**Protein content of chondrocytes from intact knee cartilage in human osteoarthritis (rows 1–440 of 3086)**

Knee cartilage was taken from weight-bearing areas during joint replacement surgery for osteoarthritis. This sample comes from the macroscopically intact, low-grade cartilage of each joint. Chondrocytes were released by overnight collagenase digestion, and their proteins were digested and labelled with isobaric TMT tags for quantification by mass spectrometry.

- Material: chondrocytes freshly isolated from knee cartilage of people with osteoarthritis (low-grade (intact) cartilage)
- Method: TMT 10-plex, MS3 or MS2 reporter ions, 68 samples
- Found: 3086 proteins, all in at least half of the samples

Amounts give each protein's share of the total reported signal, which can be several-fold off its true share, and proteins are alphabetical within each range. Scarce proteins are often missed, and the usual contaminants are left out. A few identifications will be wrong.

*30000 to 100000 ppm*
Collagen alpha-3(VI) chain (COL6A3); Vimentin (VIM).

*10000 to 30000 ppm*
Neuroblast differentiation-associated protein AHNAK (AHNAK); Collagen alpha-1(VI) chain (COL6A1); Collagen alpha-2(VI) chain (COL6A2); Alpha-enolase (ENO1); Glyceraldehyde-3-phosphate dehydrogenase (GAPDH); Hyaluronan and proteoglycan link protein 1 (HAPLN1); Phosphoglycerate kinase 1 (PGK1); Pyruvate kinase PKM (PKM).

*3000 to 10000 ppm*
Aggrecan core protein (ACAN); Actin, cytoplasmic 1 (ACTB); Fructose-bisphosphate aldolase A (ALDOA); Annexin A1 (ANXA1); Annexin A2 (ANXA2); Annexin A5 (ANXA5); Annexin A6 (ANXA6); Clathrin heavy chain 1 (CLTC); Fibrillin-1 (FBN1).
Filamin-A (FLNA); Filamin-B (FLNB); Fibronectin (FN1); Gelsolin (GSN); Glutathione S-transferase P (GSTP1); Histone H2B type 1-K (H2BC12); Endoplasmin (HSP90B1); Endoplasmic reticulum chaperone BiP (HSPA5); Ras GTPase-activating-like protein IQGAP1 (IQGAP1).
L-lactate dehydrogenase A chain (LDHA); Prelamin-A/C (LMNA); Protein disulfide-isomerase (P4HB); Protein disulfide-isomerase A3 (PDIA3); Phosphoglycerate mutase 1 (PGAM1); Phospholipase A2, membrane associated (PLA2G2A); Ribosome-binding protein 1 (RRBP1); Transforming growth factor-beta-induced protein ig-h3 (TGFBI); Talin-1 (TLN1).
Triosephosphate isomerase (TPI1); UTP--glucose-1-phosphate uridylyltransferase (UGP2); Vinculin (VCL).

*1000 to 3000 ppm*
ATP-citrate synthase (ACLY); Alpha-actinin-1 (ACTN1); Alpha-actinin-4 (ACTN4); Alcohol dehydrogenase class-3 (ADH5); Adenosylhomocysteinase (AHCY); Adenylate kinase isoenzyme 1 (AK1); Aldo-keto reductase family 1 member A1 (AKR1A1); Fructose-bisphosphate aldolase C (ALDOC); Annexin A4 (ANXA4); Serum amyloid P-component (APCS); Argininosuccinate synthase (ASS1); ATP synthase F(1) complex subunit alpha, mitochondrial (ATP5F1A); ATP synthase F(1) complex subunit beta, mitochondrial (ATP5F1B); Calreticulin (CALR); Calumenin (CALU); Adenylyl cyclase-associated protein 1 (CAP1); Macrophage-capping protein (CAPG); Caveolae-associated protein 1 (CAVIN1); T-complex protein 1 subunit theta (CCT8); Cofilin-1 (CFL1); Chondroadherin (CHAD).
Cartilage intermediate layer protein 1 (CILP); Cytoskeleton-associated protein 4 (CKAP4); Clusterin (CLU); Cartilage oligomeric matrix protein (COMP); Coatomer subunit alpha (COPA); Cathepsin D (CTSD); Src substrate cortactin (CTTN); Dihydropyrimidinase-related protein 2 (DPYSL2); Dihydropyrimidinase-related protein 3 (DPYSL3); Destrin (DSTN); Cytoplasmic dynein 1 heavy chain 1 (DYNC1H1); Elongation factor 1-alpha 1 (EEF1A1); Elongation factor 2 (EEF2); EGF-containing fibulin-like extracellular matrix protein 1 (EFEMP1); EH domain-containing protein 2 (EHD2); F-box only protein 2 (FBXO2); Four and a half LIM domains protein 1 (FHL1); Fascin (FSCN1); Ferritin heavy chain (FTH1); Ferritin light chain (FTL); Neutral alpha-glucosidase AB (GANAB).
Glutamine--fructose-6-phosphate aminotransferase [isomerizing] 1 (GFPT1); Glucose-6-phosphate isomerase (GPI); Histone H4 (H4C1); Trifunctional enzyme subunit alpha, mitochondrial (HADHA); Vigilin (HDLBP); Hexokinase-1 (HK1); Heterogeneous nuclear ribonucleoproteins A2/B1 (HNRNPA2B1); Heterogeneous nuclear ribonucleoprotein K (HNRNPK); Heterogeneous nuclear ribonucleoprotein M (HNRNPM); Heterogeneous nuclear ribonucleoprotein U (HNRNPU); Heat shock protein HSP 90-alpha (HSP90AA1); Heat shock protein HSP 90-beta (HSP90AB1); Heat shock 70 kDa protein 1B (HSPA1B); Heat shock-related 70 kDa protein 2 (HSPA2); Heat shock cognate 71 kDa protein (HSPA8); Stress-70 protein, mitochondrial (HSPA9); Heat shock protein beta-1 (HSPB1); 60 kDa heat shock protein, mitochondrial (HSPD1); Basement membrane-specific heparan sulfate proteoglycan core protein (HSPG2); Serine protease HTRA1 (HTRA1); Isocitrate dehydrogenase [NADP] cytoplasmic (IDH1).
Interleukin enhancer-binding factor 3 (ILF3); L-lactate dehydrogenase B chain (LDHB); Galectin-1 (LGALS1); Galectin-3 (LGALS3); Prolow-density lipoprotein receptor-related protein 1 (LRP1); Microtubule-associated protein 4 (MAP4); Malate dehydrogenase, cytoplasmic (MDH1); Lactadherin (MFGE8); Stromelysin-1 (MMP3); Moesin (MSN); Major vault protein (MVP); Nicotinamide phosphoribosyltransferase (NAMPT); Nitric oxide synthase, inducible (NOS2); Nucleophosmin (NPM1); Prolyl 4-hydroxylase subunit alpha-1 (P4HA1); Bifunctional 3'-phosphoadenosine 5'-phosphosulfate synthase 2 (PAPSS2); Parkinson disease protein 7 (PARK7); Programmed cell death 6-interacting protein (PDCD6IP); Protein disulfide-isomerase A4 (PDIA4); Phosphatidylethanolamine-binding protein 1 (PEBP1); ATP-dependent 6-phosphofructokinase, liver type (PFKL).
ATP-dependent 6-phosphofructokinase, platelet type (PFKP); Phosphoglucomutase-1 (PGM1); Plectin (PLEC); Plastin-3 (PLS3); Peptidyl-prolyl cis-trans isomerase A (PPIA); Peptidyl-prolyl cis-trans isomerase B (PPIB); Peroxiredoxin-1 (PRDX1); Peroxiredoxin-2 (PRDX2); Peroxiredoxin-6 (PRDX6); Proteoglycan 4 (PRG4); Glycogen phosphorylase, brain form (PYGB); Glycogen phosphorylase, liver form (PYGL); Large ribosomal subunit protein uL10 (RPLP0); Dolichyl-diphosphooligosaccharide--protein glycosyltransferase subunit 1 (RPN1); Ubiquitin-ribosomal protein eS31 fusion protein (RPS27A); Small ribosomal subunit protein uS3 (RPS3); Small ribosomal subunit protein eS1 (RPS3A); Protein S100-A10 (S100A10); Scinderin (SCIN); S-phase kinase-associated protein 1 (SKP1); Staphylococcal nuclease domain-containing protein 1 (SND1).
Superoxide dismutase [Cu-Zn] (SOD1); Superoxide dismutase [Mn], mitochondrial (SOD2); Stress-induced-phosphoprotein 1 (STIP1); Transaldolase (TALDO1); Protein-glutamine gamma-glutamyltransferase 2 (TGM2); Transketolase (TKT); Ubiquitin-like modifier-activating enzyme 1 (UBA1); UDP-glucose 6-dehydrogenase (UGDH); Utrophin (UTRN); Transitional endoplasmic reticulum ATPase (VCP); WD repeat-containing protein 1 (WDR1); X-ray repair cross-complementing protein 6 (XRCC6); 14-3-3 protein epsilon (YWHAE); 14-3-3 protein zeta/delta (YWHAZ).

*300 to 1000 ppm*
Alanine--tRNA ligase, cytoplasmic (AARS1); Very long-chain specific acyl-CoA dehydrogenase, mitochondrial (ACADVL); Acetyl-CoA acetyltransferase, mitochondrial (ACAT1); Cytoplasmic aconitate hydratase (ACO1); Actin-related protein 2 (ACTR2); Actin-related protein 3 (ACTR3); Adenylosuccinate synthetase isozyme 1 (ADSS1); Aldo-keto reductase family 1 member B1 (AKR1B1); Retinal dehydrogenase 2 (ALDH1A2); Alpha-aminoadipic semialdehyde dehydrogenase (ALDH7A1); 4-trimethylaminobutyraldehyde dehydrogenase (ALDH9A1); Annexin A11 (ANXA11); Annexin A7 (ANXA7); Apolipoprotein E (APOE); Coatomer subunit delta (ARCN1); Rho GDP-dissociation inhibitor 1 (ARHGDIA); Actin-related protein 2/3 complex subunit 2 (ARPC2); Aspartyl/asparaginyl beta-hydroxylase (ASPH); Bifunctional purine biosynthesis protein ATIC (ATIC); ATP synthase peripheral stalk subunit d, mitochondrial (ATP5PD); Branched-chain-amino-acid aminotransferase, cytosolic (BCAT1).
Dehydrogenase/reductase SDR family member 6 (BDH2); Biglycan (BGN); eIF5-mimic protein 2 (BZW1); Complement C3 (C3); Carbonic anhydrase 1 (CA1); Cullin-associated NEDD8-dissociated protein 1 (CAND1); Calnexin (CANX); Calpain-2 catalytic subunit (CAPN2); F-actin-capping protein subunit beta (CAPZB); Calpastatin (CAST); Carbonyl reductase [NADPH] 1 (CBR1); T-complex protein 1 subunit beta (CCT2); T-complex protein 1 subunit gamma (CCT3); T-complex protein 1 subunit delta (CCT4); T-complex protein 1 subunit epsilon (CCT5); T-complex protein 1 subunit zeta (CCT6A); T-complex protein 1 subunit eta (CCT7); Cartilage intermediate layer protein 2 (CILP2); Cold-inducible RNA-binding protein (CIRBP); Chloride intracellular channel protein 1 (CLIC1); Chloride intracellular channel protein 4 (CLIC4).
Clathrin light chain B (CLTB); Cytosolic non-specific dipeptidase (CNDP2); Calponin-3 (CNN3); Collagen alpha-1(I) chain (COL1A1); Collagen alpha-2(I) chain (COL1A2); Collagen alpha-1(II) chain (COL2A1); Coatomer subunit beta (COPB1); Coatomer subunit beta' (COPB2); Coatomer subunit gamma-1 (COPG1); Copine-3 (CPNE3); Cysteine-rich protein 2 (CRIP2); Alpha-crystallin B chain (CRYAB); Quinone oxidoreductase (CRYZ); Cysteine and glycine-rich protein 1 (CSRP1); Cathepsin B (CTSB); Aspartate--tRNA ligase, cytoplasmic (DARS1); Drebrin-like protein (DBNL); Dynactin subunit 2 (DCTN2); N(G),N(G)-dimethylarginine dimethylaminohydrolase 1 (DDAH1); Dolichyl-diphosphooligosaccharide--protein glycosyltransferase 48 kDa subunit (DDOST); ATP-dependent RNA helicase DDX1 (DDX1).
Probable ATP-dependent RNA helicase DDX17 (DDX17); Probable ATP-dependent RNA helicase DDX5 (DDX5); ATP-dependent RNA helicase A (DHX9); EGF-like repeat and discoidin I-like domain-containing protein 3 (EDIL3); Elongation factor 1-beta (EEF1B2); Elongation factor 1-delta (EEF1D); Elongation factor 1-gamma (EEF1G); Eukaryotic translation initiation factor 5A-1 (EIF5A); Gamma-enolase (ENO2); Ectonucleotide pyrophosphatase/phosphodiesterase family member 1 (ENPP1); Band 4.1-like protein 2 (EPB41L2); Bifunctional glutamate/proline--tRNA ligase (EPRS1); Endoplasmic reticulum resident protein 44 (ERP44); S-formylglutathione hydrolase (ESD); Coagulation factor XIII A chain (F13A1); Fermitin family homolog 2 (FERMT2); Peptidyl-prolyl cis-trans isomerase FKBP10 (FKBP10); Peptidyl-prolyl cis-trans isomerase FKBP3 (FKBP3); Far upstream element-binding protein 1 (FUBP1); RNA-binding protein FUS (FUS); UDP-glucose 4-epimerase (GALE).
1,4-alpha-glucan-branching enzyme (GBE1); Growth/differentiation factor 10 (GDF10); Rab GDP dissociation inhibitor alpha (GDI1); Rab GDP dissociation inhibitor beta (GDI2); Golgi apparatus protein 1 (GLG1); Glyoxalase domain-containing protein 4 (GLOD4); Glutamate dehydrogenase 1, mitochondrial (GLUD1); GDP-mannose 4,6 dehydratase (GMDS); Glyoxylate reductase/hydroxypyruvate reductase (GRHPR); Glutathione S-transferase Mu 3 (GSTM3); Glutathione S-transferase omega-1 (GSTO1); Histone H1.0 (H1-0); Histone H1.10 (H1-10); Putative histone H2B type 2-C (H2BC20P); Trifunctional enzyme subunit beta, mitochondrial (HADHB); Hepatoma-derived growth factor (HDGF); Beta-hexosaminidase subunit beta (HEXB); High mobility group protein B1 (HMGB1); Heterogeneous nuclear ribonucleoprotein A1 (HNRNPA1); Heterogeneous nuclear ribonucleoprotein A3 (HNRNPA3); Heterogeneous nuclear ribonucleoproteins C1/C2 (HNRNPC).
Heterogeneous nuclear ribonucleoprotein D0 (HNRNPD); Heterogeneous nuclear ribonucleoprotein H3 (HNRNPH3); Heterogeneous nuclear ribonucleoprotein L (HNRNPL); Heterogeneous nuclear ribonucleoprotein R (HNRNPR); Heterogeneous nuclear ribonucleoprotein U-like protein 2 (HNRNPUL2); Heterochromatin protein 1-binding protein 3 (HP1BP3); Heat shock 70 kDa protein 4 (HSPA4); 10 kDa heat shock protein, mitochondrial (HSPE1); Hypoxia up-regulated protein 1 (HYOU1); Intercellular adhesion molecule 1 (ICAM1); MICOS complex subunit MIC60 (IMMT); Inositol monophosphatase 1 (IMPA1); Integrin alpha-V (ITGAV); Far upstream element-binding protein 2 (KHSRP); Kinesin-like protein KIF13B (KIF13B); Keratin, type II cytoskeletal 8 (KRT8); Cytosol aminopeptidase (LAP3); LIM and SH3 domain protein 1 (LASP1); Lamin-B2 (LMNB2); Leucine-rich repeat-containing protein 59 (LRRC59); Leukotriene A-4 hydrolase (LTA4H).
Lysozyme C (LYZ); Amine oxidase [flavin-containing] B (MAOB); Matrin-3 (MATR3); Malate dehydrogenase, mitochondrial (MDH2); Methyl-CpG-binding protein 2 (MECP2); Melanotransferrin (MELTF); C-1-tetrahydrofolate synthase, cytoplasmic (MTHFD1); Myosin-9 (MYH9); Unconventional myosin-Ic (MYO1C); Unconventional myosin-Id (MYO1D); N-acetylneuraminate-9-phosphate synthase (NANS); Protein Niban 2 (NIBAN2); Nucleoside diphosphate kinase B (NME2); Nicotinamide N-methyltransferase (NNMT); Non-POU domain-containing octamer-binding protein (NONO); Puromycin-sensitive aminopeptidase (NPEPPS); Vesicle-fusing ATPase (NSF); Nucleobindin-1 (NUCB1); Nuclear mitotic apparatus protein 1 (NUMA1); Prolyl 4-hydroxylase subunit alpha-2 (P4HA2); Protein kinase C and casein kinase substrate in neurons protein 2 (PACSIN2).
Bifunctional 3'-phosphoadenosine 5'-phosphosulfate synthase 1 (PAPSS1); Protein-L-isoaspartate(D-aspartate) O-methyltransferase (PCMT1); Procollagen C-endopeptidase enhancer 2 (PCOLCE2); Prenylcysteine oxidase 1 (PCYOX1); Protein disulfide-isomerase A5 (PDIA5); Protein disulfide-isomerase A6 (PDIA6); PDZ and LIM domain protein 5 (PDLIM5); ATP-dependent 6-phosphofructokinase, muscle type (PFKM); Profilin-1 (PFN1); 6-phosphogluconate dehydrogenase, decarboxylating (PGD); 6-phosphogluconolactonase (PGLS); Phosphopentomutase (PGM2); Phosphoacetylglucosamine mutase (PGM3); Prohibitin 1 (PHB1); Prohibitin-2 (PHB2); D-3-phosphoglycerate dehydrogenase (PHGDH); 1-phosphatidylinositol 4,5-bisphosphate phosphodiesterase delta-1 (PLCD1); Perilipin-3 (PLIN3); Procollagen-lysine,2-oxoglutarate 5-dioxygenase 2 (PLOD2); Inorganic pyrophosphatase (PPA1); Serine/threonine-protein phosphatase 2A 65 kDa regulatory subunit A alpha isoform (PPP2R1A).
Thioredoxin-dependent peroxide reductase, mitochondrial (PRDX3); Peroxiredoxin-4 (PRDX4); Peroxiredoxin-5, mitochondrial (PRDX5); Prolargin (PRELP); cAMP-dependent protein kinase type I-alpha regulatory subunit (PRKAR1A); Protein kinase C alpha type (PRKCA); Glucosidase 2 subunit beta (PRKCSH); Proteasome subunit alpha type-1 (PSMA1); Proteasome subunit alpha type-2 (PSMA2); Proteasome subunit alpha type-3 (PSMA3); Proteasome subunit alpha type-4 (PSMA4); Proteasome subunit alpha type-5 (PSMA5); Proteasome subunit alpha type-6 (PSMA6); Proteasome subunit alpha type-7 (PSMA7); 26S proteasome regulatory subunit 4 (PSMC1); 26S proteasome regulatory subunit 7 (PSMC2); 26S proteasome regulatory subunit 6A (PSMC3); 26S proteasome regulatory subunit 8 (PSMC5); 26S proteasome regulatory subunit 10B (PSMC6); 26S proteasome non-ATPase regulatory subunit 11 (PSMD11); 26S proteasome non-ATPase regulatory subunit 13 (PSMD13).
26S proteasome non-ATPase regulatory subunit 2 (PSMD2); 26S proteasome non-ATPase regulatory subunit 3 (PSMD3); Proteasome activator complex subunit 1 (PSME1); Prostaglandin reductase 1 (PTGR1); Transcriptional activator protein Pur-alpha (PURA); Small ribosomal subunit protein RACK1 (RACK1); UV excision repair protein RAD23 homolog B (RAD23B); GTP-binding nuclear protein Ran (RAN); Reticulocalbin-1 (RCN1); Reticulocalbin-2 (RCN2); Reticulocalbin-3 (RCN3); ATP-dependent DNA helicase Q1 (RECQL); Ribonuclease inhibitor (RNH1); Aminopeptidase B (RNPEP); Large ribosomal subunit protein uL16 (RPL10); Large ribosomal subunit protein uL1 (RPL10A); Large ribosomal subunit protein uL5 (RPL11); Large ribosomal subunit protein uL11 (RPL12); Large ribosomal subunit protein eL13 (RPL13); Large ribosomal subunit protein uL13 (RPL13A); Large ribosomal subunit protein uL22 (RPL17).
Large ribosomal subunit protein eL22 (RPL22); Large ribosomal subunit protein uL14 (RPL23); Large ribosomal subunit protein uL23 (RPL23A); Large ribosomal subunit protein eL24 (RPL24); Large ribosomal subunit protein uL3 (RPL3); Large ribosomal subunit protein eL34 (RPL34); Large ribosomal subunit protein uL4 (RPL4); Large ribosomal subunit protein uL18 (RPL5); Large ribosomal subunit protein eL6 (RPL6); Large ribosomal subunit protein uL30 (RPL7); Large ribosomal subunit protein eL8 (RPL7A); Large ribosomal subunit protein uL2 (RPL8); Small ribosomal subunit protein eS10 (RPS10); Small ribosomal subunit protein uS17 (RPS11); Small ribosomal subunit protein eS12 (RPS12); Small ribosomal subunit protein uS13 (RPS18); Small ribosomal subunit protein eS19 (RPS19); Small ribosomal subunit protein uS5 (RPS2); Small ribosomal subunit protein eS4, X isoform (RPS4X); Small ribosomal subunit protein uS7 (RPS5); Small ribosomal subunit protein eS7 (RPS7).
Small ribosomal subunit protein eS8 (RPS8); Small ribosomal subunit protein uS4 (RPS9); Small ribosomal subunit protein uS2 (RPSA); RNA-splicing ligase RtcB homolog (RTCB); Protein S100-A4 (S100A4); Protein S100-A6 (S100A6); Serine--tRNA ligase, cytoplasmic (SARS1); Protein transport protein Sec23A (SEC23A); Protein transport protein Sec31A (SEC31A); Methanethiol oxidase (SELENBP1); Septin-7 (SEPTIN7); SERPINE1 mRNA-binding protein 1 (SERBP1); Leukocyte elastase inhibitor (SERPINB1); Serpin B6 (SERPINB6); Serpin H1 (SERPINH1); Protein SET (SET); Splicing factor, proline- and glutamine-rich (SFPQ); Adapter SH3BGRL (SH3BGRL); Spectrin alpha chain, non-erythrocytic 1 (SPTAN1); Sorcin (SRI); Lupus La protein (SSB).
Hsc70-interacting protein (ST13); Serine/threonine-protein kinase 26 (STK26); Heterogeneous nuclear ribonucleoprotein Q (SYNCRIP); Synemin (SYNM); Transgelin-2 (TAGLN2); T-complex protein 1 subunit alpha (TCP1); Transmembrane emp24 domain-containing protein 10 (TMED10); Tenascin (TNC); Tumor protein D54 (TPD52L2); Tubulin polymerization-promoting protein family member 3 (TPPP3); Translationally-controlled tumor protein (TPT1); Tubulin beta chain (TUBB); Tubulin beta-4B chain (TUBB4B); Elongation factor Tu, mitochondrial (TUFM); Thioredoxin (TXN); Thioredoxin domain-containing protein 5 (TXNDC5); UDP-glucose:glycoprotein glucosyltransferase 1 (UGGT1); General vesicular transport factor p115 (USO1); Ubiquitin carboxyl-terminal hydrolase 14 (USP14); Ubiquitin carboxyl-terminal hydrolase 5 (USP5); Synaptic vesicle membrane protein VAT-1 homolog (VAT1).
Non-selective voltage-gated ion channel VDAC1 (VDAC1); Non-selective voltage-gated ion channel VDAC2 (VDAC2); X-ray repair cross-complementing protein 5 (XRCC5); Tyrosine--tRNA ligase, cytoplasmic (YARS1); 14-3-3 protein beta/alpha (YWHAB); 14-3-3 protein gamma (YWHAG); 14-3-3 protein eta (YWHAH); 14-3-3 protein theta (YWHAQ).

The chains of collagen VI, which forms the pericellular matrix hugging each chondrocyte, rank high, with COL6A3 at the top, and aggrecan, link protein (HAPLN1), COMP and fibrillin-1 are also present, so some matrix stays attached to the isolated cells. Glycolytic enzymes such as GAPDH, pyruvate kinase, enolase, PGK1 and lactate dehydrogenase A rank high, which fits the largely anaerobic metabolism of avascular cartilage. Secreted phospholipase A2 (PLA2G2A) is also among the more abundant proteins.